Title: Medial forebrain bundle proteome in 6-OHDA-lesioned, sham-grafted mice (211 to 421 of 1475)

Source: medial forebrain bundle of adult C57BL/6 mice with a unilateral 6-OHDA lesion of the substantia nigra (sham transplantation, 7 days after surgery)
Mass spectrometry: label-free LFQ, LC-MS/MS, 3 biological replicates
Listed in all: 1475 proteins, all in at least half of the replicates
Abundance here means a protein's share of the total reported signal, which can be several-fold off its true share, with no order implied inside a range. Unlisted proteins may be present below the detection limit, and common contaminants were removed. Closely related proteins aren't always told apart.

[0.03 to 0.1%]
Aak1; Acsl6; Actn1; Actr2; Actr3; Add1; Add2; Ahcy; Ahcyl1; Ak1; Akr1a1.
Aldh1l1; Aldh2; Aldh6a1; Amph; Anxa5; Anxa6; Ap1b1; Ap2a2; Ap2m1; Apoe; Asrgl1.
Atl1; Atp2b2; Atp5f1d; Atp5me; Atp5mf; Atp5mg; Atp5pb; Atp6v1c1; Atp6v1d; Atp6v1g2; Bcan.
Bin1; Cadm3; Cadps; Calr; Camkv; Canx; Cap1; Capza2; Cbr1; Cct2; Cct3.
Cct4; Cct5; Cct6a; Cct7; Cct8; Cdc42; Cisd1; Cntnap1; Cotl1; Cox5a; Cox6c.
Cox7a2; Crym; Cse1l; Csrp1; Ctbp1; Cyb5b; Cyrib; Dctn2; Ddah1; Dlst; Dmxl2.
Dnm3; Dpp6; Dpysl3; Dstn; Eef1a2; Eef1g; Eef2; Efhd2; Eif4a1; Etfa; Fabp5.
Fasn; Fscn1; Fxyd6; Gad2; Gap43; Gatd3; Gda; Ggt7; Gja1; Gls; Gnaq.
Gng2; Gpd2; Gpm6b; Gstm5; Hadha; Hint1; Hnrnpa3; Hnrnpu; Hpca; Hprt1; Hsp90b1.
Hspa12a; Hspa4l; Hspa5; Hspe1; Hsph1; Igsf8; Lsamp; Mag; Map2k1; Mapk1; Marcks.
Mtch2; Myo5a; Napa; Napg; Ndufa10; Ndufa8; Ndufa9; Ndufb10; Ndufs2; Ndufs3; Ndufs6.
Ndufv2; Nefh; Nfasc; Npepps; Npm1; Nrgn; Ntm; Opa1; Otub1; Oxct1; Pafah1b1.
Park7; Pc; Pcbp1; Pdxk; Pea15; Pfkl; Pfn1; Pfn2; Pgrmc1; Phb1; Phb2.
Phgdh; Pitpna; Plcb1; Plec; Ppp1cb; Ppp2ca; Ppp3r1; Prdx2; Prdx3; Prkacb; Prkar2b.
Prkcg; Psap; Ptges3; Ptprz1; Pura; Pygm; Rab11b/Rab11a; Rab14; Rab1b; Rab2a; Rab3c.
Rab4a; Rab5a; Rab7a; Ran; Rap1b; Rhoa; Rhog; Rplp2; Rps27a/Uba52/Ubb/…; Rtn3; Rtn4.
Scg2; Scrn1; Sdhb; Septin11; Septin3; Septin5; Septin8; Sfxn3; Sfxn5; Skp1; Slc12a5.
Slc25a11; Slc25a22; Slc3a2; Slc4a4; Slc6a1; Sncb; Stmn1; Stx1a; Suclg1; Sv2a; Syngr1.
Tagln3; Tomm70; Tpm3; Tppp3; Tufm; Ube2n; Uqcr10; Uqcrb; Uqcrfs1; Uqcrh; Usp5.
Vat1; Vps35.